# PF3D7_0905000 (Thioredoxin-like protein) in Plasmodium falciparum

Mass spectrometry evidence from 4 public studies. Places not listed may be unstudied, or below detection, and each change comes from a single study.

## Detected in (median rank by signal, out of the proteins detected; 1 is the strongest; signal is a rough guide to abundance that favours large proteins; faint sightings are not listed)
* gametocytes [#590 of 4300 (1 study)]
* stage V gametocytes [#850 of 2300 (1 study)]
* cultured cells [#1700 of 3800 (2 studies, 1200 to 2200)]
* asexual blood stage (Plasmodium falciparum with Homo sapiens) [#3300 of 5900 (1 study)]

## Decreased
* GD1 knockout vs wild type, day 5 — Plasmodium falciparum gametocytes in cultured human red blood cells — 1.8-fold (n=5)